**BSG, Basigin, Chlorocebus sabaeus**

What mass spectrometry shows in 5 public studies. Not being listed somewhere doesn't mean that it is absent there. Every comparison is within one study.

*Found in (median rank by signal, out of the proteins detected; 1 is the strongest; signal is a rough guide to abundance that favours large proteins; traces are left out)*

- COS-7 cells  rank 79 of 7900 (1 study)
- Vero E6 cells (Chlorocebus sabaeus with Severe acute respiratory syndrome coronavirus 2)  rank 1500 of 4400 (3 studies, 550 to 3400)
- Vero E6 cells  rank 3600 of 6100 (1 study)

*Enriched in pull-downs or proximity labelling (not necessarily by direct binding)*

- anti-GFP pull-downs from transfected COS7 cells | GFP-Rac1 Q61L pull-down vs GFP alone | 3.2x (n=3)
- anti-GFP pull-downs from transfected COS7 cells | GFP-Rac1 P29S/Q61L pull-down vs GFP alone | 4.1x (n=3)